Title: CDC123 Cell division cycle protein 123 homolog in Gallus gallus

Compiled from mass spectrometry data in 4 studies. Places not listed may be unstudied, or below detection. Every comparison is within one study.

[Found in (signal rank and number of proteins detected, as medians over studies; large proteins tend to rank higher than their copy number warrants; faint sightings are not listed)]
* DT40 cells; #2300 of 6100 (1 study)
* midbrain; #2400 of 5800 (1 study)
* liver; #2800 of 5300 (1 study)
* brain; #4300 of 6300 (1 study)